Title: Caenorhabditis elegans Deoxyribonuclease TATDN2 (CELE_Y24F12A.1)

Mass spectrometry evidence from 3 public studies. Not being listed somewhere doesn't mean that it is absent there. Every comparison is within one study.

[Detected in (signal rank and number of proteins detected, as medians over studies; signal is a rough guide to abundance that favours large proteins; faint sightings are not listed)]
* whole animal — rank 2600 of 6000 (1 study)

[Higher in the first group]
* day 6 vs day 0, wild type [insoluble protein aggregates from Caenorhabditis elegans]: 1.6-fold (n=3)

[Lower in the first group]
* daf-2(e1370) vs wild type, both at day 15 of adulthood [whole adult C. elegans worms]: quantified only in WT day 15 (n=4)